**Sus scrofa SLC4A7 (Anion exchange protein)**

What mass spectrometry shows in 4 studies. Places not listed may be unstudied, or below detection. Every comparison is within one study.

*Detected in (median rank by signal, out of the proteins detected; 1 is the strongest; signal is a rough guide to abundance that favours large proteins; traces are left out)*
anterior pituitary cells [rank 620 of 6400 (1 study)]
duodenum [rank 630 of 3500 (1 study)]
stomach pylorus [rank 1200 of 3000 (1 study)]
endometrium [rank 2100 of 5100 (1 study)]
pancreatic ductal organoids [rank 2900 of 8300 (1 study)]
proximal colon [rank 2400 of 3500 (1 study)]